XP_005663867.1 thiosulfate sulfurtransferase isoform X2 in Sus scrofa

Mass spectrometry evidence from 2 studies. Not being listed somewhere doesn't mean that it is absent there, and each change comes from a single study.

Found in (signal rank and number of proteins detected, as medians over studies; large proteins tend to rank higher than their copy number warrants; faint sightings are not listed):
* skeletal muscle (thigh) | rank 920 of 1700 (1 study)
* skeletal muscle (upper arm) | rank 950 of 1600 (1 study)
* heart | rank 990 of 1700 (1 study)
* skeletal muscle | rank 1200 of 2100 (1 study)

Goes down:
* DMD exon 52 deletion vs wild type, younger than 1 week — skeletal muscle of domestic pigs — 1.9× (n=4)